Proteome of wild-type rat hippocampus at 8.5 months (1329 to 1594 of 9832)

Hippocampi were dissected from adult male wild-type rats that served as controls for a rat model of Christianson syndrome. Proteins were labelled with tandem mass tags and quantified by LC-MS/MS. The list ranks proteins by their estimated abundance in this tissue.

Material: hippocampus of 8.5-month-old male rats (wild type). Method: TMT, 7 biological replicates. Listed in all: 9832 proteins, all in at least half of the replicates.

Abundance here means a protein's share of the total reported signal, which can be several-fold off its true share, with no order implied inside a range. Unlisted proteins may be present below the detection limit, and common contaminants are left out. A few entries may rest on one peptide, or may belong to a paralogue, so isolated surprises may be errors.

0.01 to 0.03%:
Gene	Protein name
Abcb1a	P-type phospholipid transporter
Abcb8	Mitochondrial potassium channel ATP-binding subunit
Acin1	Apoptotic chromatin condensation inducer in the nucleus
Acss1	Acetyl-coenzyme A synthetase
Actr3b	Actin related protein 3B
Acy1a	Aminoacylase-1A
Adgrb3	Adhesion G protein-coupled receptor B3
Adss	
Agk	Acylglycerol kinase, mitochondrial
Agrn	Agrin
Aimp1	Aminoacyl tRNA synthetase complex-interacting multifunctional protein 1
Ajm1	Apical junction component 1 homolog
Ak3	GTP:AMP phosphotransferase AK3, mitochondrial
Ak4	Adenylate kinase 4, mitochondrial
Akr7a2	Aflatoxin B1 aldehyde reductase member 2
Aldh18a1	
Aldh3a2	Aldehyde dehydrogenase
Als2	Alsin
Anxa4	
Ap1m1	AP-1 complex subunit mu-1
Appl2	DCC-interacting protein 13-beta
Arhgap12	Rho GTPase-activating protein 12
Arhgap23	Rho GTPase activating protein 23
Arhgap44	Rho GTPase-activating protein 44
Arhgef12	Rho guanine nucleotide exchange factor 12
Asap2	ArfGAP with SH3 domain, ankyrin repeat and PH domain 2
Atp1b3	Sodium/potassium-transporting ATPase subunit beta-3
Atp2c1	Calcium-transporting ATPase
Atp5f1d	ATP synthase F(1) complex subunit delta, mitochondrial
Atp5me	ATP synthase F(0) complex subunit e, mitochondrial
Bcr	Breakpoint cluster region protein
Begain	Brain-enriched guanylate kinase-associated protein
Birc6	Dual E2 ubiquitin-conjugating enzyme/E3 ubiquitin-protein ligase BIRC6
Bltp1	Bridge-like lipid transfer protein family member 1
Bltp3b	Bridge-like lipid transfer protein family member 3B
Blvrb	
Brk1	Protein BRICK1
Cacna1b	Voltage-dependent N-type calcium channel subunit alpha-1B
Cadm1	Cell adhesion molecule 1
Camk2d	Calcium/calmodulin-dependent protein kinase type II subunit delta
Camsap1	Calmodulin-regulated spectrin-associated protein 1
Camsap3	Calmodulin regulated spectrin-associated protein family, member 3
Capn5	Calpain-5
Cast	Calpastatin
Cat	Catalase
Ccdc177	Coiled-coil domain containing 177
Cd81	Tetraspanin
Cdh13	Cadherin-13
Cdkl5	Cyclin-dependent kinase-like 5
Cep192	
Cfh	Complement factor H
Chchd6	MICOS complex subunit Mic25
Chordc1	Cysteine and histidine-rich domain-containing protein 1
Cit	Citron rho-interacting kinase
Clmn	Calmin
Cops6	COP9 signalosome complex subunit 6
Cpt1a	Carnitine O-palmitoyltransferase 1, liver isoform
Crk	Adapter molecule crk
Csnk2a1	Casein kinase II subunit alpha
Csnk2a2	Casein kinase II subunit alpha
Cspg5	Chondroitin sulfate proteoglycan 5
Ctnna2	Catenin alpha-2
Ctsb	Cathepsin B
Dagla	Diacylglycerol lipase-alpha
Dctn3	Dynactin 3-like 1
Dctn4	Dynactin subunit 4
Ddah2	Putative hydrolase DDAH2
Ddhd2	DDHD domain containing 2
Dgki	Diacylglycerol kinase iota
Dhtkd1	2-oxoadipate dehydrogenase complex component E1
Dhx15	RNA helicase
Dip2c	Disco-interacting protein 2 homolog C
Dlg1	Disks large homolog 1
Dlgap4	DLG associated protein 4
Dmd	Dystrophin
Dnajc13	DnaJ heat shock protein family (Hsp40) member C13
Dnpep	Aspartyl aminopeptidase
Dock3	Dedicator of cyto-kinesis 3
Dtna	Dystrobrevin
Dync1i2	
Ech1	Delta(3,5)-Delta(2,4)-dienoyl-CoA isomerase, mitochondrial
Eci2	Enoyl-CoA delta isomerase 2
Eif2s2	
Eif2s3y	Eukaryotic translation initiation factor 2 subunit 3, Y-linked
Eif3d	Eukaryotic translation initiation factor 3 subunit D
Eif3i	Eukaryotic translation initiation factor 3 subunit I
Eif3j	Eukaryotic translation initiation factor 3 subunit J
Elfn2	Extracellular leucine-rich repeat and fibronectin type III domain containing 2
Eml1	Echinoderm microtubule-associated protein-like 1
Enoph1	Enolase-phosphatase E1
Erlin2	Erlin-2
Exoc1	Exocyst complex component 1
Exoc6b	Exocyst complex component
Faah	Fatty-acid amide hydrolase 1
Fah	Fumarylacetoacetase
Fam120a	Family with sequence similarity 120 member A
Fga	Fibrinogen alpha chain
Fhl1	Four and a half LIM domains protein 1
Fkbp5	
Fkbp8	Peptidyl-prolyl cis-trans isomerase FKBP8
Fubp1	Far upstream element-binding protein 1
Fxr1	RNA-binding protein FXR1
Gapvd1	GTPase activating protein and VPS9 domains 1
Get3	ATPase Get3
Gfm1	Elongation factor G, mitochondrial
Glrx3	Glutaredoxin-3
Gna11	Guanine nucleotide-binding protein subunit alpha-11
Gna13	Guanine nucleotide-binding protein subunit alpha-13
Gnai1	Guanine nucleotide-binding protein G(i) subunit alpha-1
Gng2	
Gnl1	Guanine nucleotide-binding protein-like 1
Golga3	Golgin A3
Grhpr	Glyoxylate reductase/hydroxypyruvate reductase
Grm2	Metabotropic glutamate receptor 2
Gstk1	Glutathione S-transferase kappa 1
Gstt2	Glutathione S-transferase theta-2
Gtf2i	General transcription factor II-I
Guk1	Guanylate kinase
Hectd1	E3 ubiquitin-protein ligase
Herc1	HECT and RLD domain containing E3 ubiquitin protein ligase family member 1
Hibadh	3-hydroxyisobutyrate dehydrogenase, mitochondrial
Hmgcs1	Hydroxymethylglutaryl-CoA synthase, cytoplasmic
Hnrnpdl	Heterogeneous nuclear ribonucleoprotein D-like
Hsd17b10	3-hydroxyacyl-CoA dehydrogenase type-2
Hsdl2	Hydroxysteroid dehydrogenase-like protein 2
Inf2	Inverted formin-2
Ipo9	Importin 9
Ist1	IST1 homolog
Itih3	Inter-alpha-trypsin inhibitor heavy chain H3
Itsn2	Intersectin 2
Jam3	Junctional adhesion molecule C
Kcnd2	A-type voltage-gated potassium channel KCND2
Kcnq2	Potassium voltage-gated channel subfamily Q member 2
Kifbp	KIF-binding protein
Kpna3	Importin subunit alpha
Kpna6	Importin subunit alpha
Lingo1	
LOC108348044	
Lrrc47	Leucine rich repeat containing 47
Lrrc59	Leucine-rich repeat-containing protein 59
Luzp1	Leucine zipper protein 1
Lypla2	Acyl-protein thioesterase 2
Map2k6	mitogen-activated protein kinase kinase
Map7d1	MAP7 domain containing 1
Mat2b	Methionine adenosyltransferase 2 subunit beta
Mgst3	Microsomal glutathione S-transferase 3
Mia3	MIA SH3 domain ER export factor 3
Mpi	Mannose-6-phosphate isomerase
Mt-atp8	ATP synthase F(0) complex subunit 8
Mtmr12	Myotubularin-related protein 12
Mycbp2	
Myl12b	
Nampt	Nicotinamide phosphoribosyltransferase
Nap1l1	Nucleosome assembly protein 1-like 1
Ndufb8	NADH dehydrogenase [ubiquinone] 1 beta subcomplex subunit 8, mitochondrial
Ndufc2	
Ndufs7	
Nebl	
Nedd8	
Nolc1	Nucleolar and coiled-body phosphoprotein 1
Ntrk2	BDNF/NT-3 growth factors receptor
Nudt3	Diphosphoinositol polyphosphate phosphohydrolase 1
Osbp2	Oxysterol-binding protein
Osbpl6	Oxysterol-binding protein
Pacsin2	Protein kinase C and casein kinase substrate in neurons 2 protein
Pam	Peptidylglycine alpha-amidating monooxygenase
Pank4	4'-phosphopantetheine phosphatase
Pcsk1n	Proprotein convertase subtilisin/kexin type 1 inhibitor
Pdap1	28 kDa heat- and acid-stable phosphoprotein
Pde1a	Phosphodiesterase
Pde4d	3',5'-cyclic-AMP phosphodiesterase 4D
Pdk2	[Pyruvate dehydrogenase (acetyl-transferring)] kinase isozyme 2, mitochondrial
Pex5l	PEX5-related protein
Pik3c3	Phosphatidylinositol 3-kinase catalytic subunit type 3
Plcg1	1-phosphatidylinositol 4,5-bisphosphate phosphodiesterase gamma-1
Plch2	Phosphoinositide phospholipase C
Plcl2	Phosphoinositide phospholipase C
Pmpcb	Mitochondrial-processing peptidase subunit beta
Prmt1	Protein arginine N-methyltransferase 1
Prmt5	Protein arginine N-methyltransferase 5
Prnp	Major prion protein
Prodh	Proline dehydrogenase
Prrc2a	Protein PRRC2A
Psma2	Proteasome subunit alpha type-2
Psmb5	Proteasome subunit beta
Psmd4	
Psmd8	26S proteasome non-ATPase regulatory subunit 8
Psme1	Proteasome activator complex subunit 1
Pspc1	Paraspeckle component 1
Ptbp2	Polypyrimidine tract-binding protein 2
Puf60	Poly(U)-binding-splicing factor PUF60
Purg	Purine-rich element binding protein G
Rab12	Ras-related protein Rab-12
Rab5b	small monomeric GTPase
Ralgapa1	Ral GTPase-activating protein subunit alpha-1
Ranbp1	RAN binding protein 1
Rcn2	Reticulocalbin-2
Reep5	Receptor expression-enhancing protein 5
Rhot1	Ras homolog gene family member T1
Robo2	Roundabout guidance receptor 2
Rpl11	Large ribosomal subunit protein uL5
Rpl17	Large ribosomal subunit protein uL22
Rpl35a	Large ribosomal subunit protein eL33
Rpl37	Large ribosomal subunit protein eL37
Rplp2	Large ribosomal subunit protein P2
Rps13	Small ribosomal subunit protein uS15
Rps23	Small ribosomal subunit protein uS12
Rps25	
Rps5	Small ribosomal subunit protein uS7
Rps8	Small ribosomal subunit protein eS8
Rps9	Small ribosomal subunit protein uS4
Ruvbl1	RuvB-like 1
Sae1	SUMO-activating enzyme subunit 1
Sarm1	NAD(+) hydrolase SARM1
Sart3	Spliceosome associated factor 3, U4/U6 recycling protein
Sccpdh	Saccharopine dehydrogenase-like oxidoreductase
Scg3	Secretogranin-3
Sema7a	Semaphorin-7A
Sf3a1	Splicing factor 3A subunit 1
Sf3b2	Splicing factor 3b, subunit 2
Sfxn5	Sideroflexin-5
Sh3bgrl3	SH3 domain-binding glutamic acid-rich-like protein 3
Sh3kbp1	SH3 domain-containing kinase-binding protein 1
Slc6a1	Sodium- and chloride-dependent GABA transporter 1
Slmap	Sarcolemma associated protein
Smc1a	Structural maintenance of chromosomes protein 1A
Smc3	Structural maintenance of chromosomes protein
Snrnp70	
Snx27	
Snx4	Sorting nexin 4
Sos1	SOS Ras/Rac guanine nucleotide exchange factor 1
Sri	LOC683667 protein
Srp72	Signal recognition particle subunit SRP72
Srsf1	Serine/arginine-rich splicing factor 1
Stam	Signal transducing adaptor molecule
Stat1	Signal transducer and activator of transcription
Stk24	Serine/threonine-protein kinase 24
Stoml2	Stomatin-like protein 2, mitochondrial
Strn4	
Stxbp3	Syntaxin binding protein 3
Sugt1	Protein SGT1 homolog
Syn3	Synapsin-3
Synrg	Synergin gamma
Syt3	Synaptotagmin 3
Tardbp	
Tbc1d24	TBC1 domain family member 24
Tbca	Tubulin-specific chaperone A
Tbcd	Tubulin-specific chaperone D
Tecr	Very-long-chain enoyl-CoA reductase
Tfam	Transcription factor A, mitochondrial
Tfrc	Transferrin receptor protein 1
Them4	Acyl-coenzyme A thioesterase THEM4
Tmem30a	Cell cycle control protein
Tprg1l	Tumor protein p63-regulated gene 1-like protein
Uba2	SUMO-activating enzyme subunit 2
Uba3	NEDD8-activating enzyme E1 catalytic subunit
Ube3a	Ubiquitin-protein ligase E3A
Uchl3	Ubiquitin carboxyl-terminal hydrolase isozyme L3
Usp15	Ubiquitin carboxyl-terminal hydrolase
Vat1	Synaptic vesicle membrane protein VAT-1 homolog
Vps13d	Vacuolar protein sorting 13 homolog D
Vps33b	Vacuolar protein sorting-associated protein 33B
Vps4a	Vacuolar protein sorting-associated protein 4A
Vps51	Vacuolar protein sorting-associated protein 51 homolog
Wdr11	WD repeat domain 11
Wnk1	non-specific serine/threonine protein kinase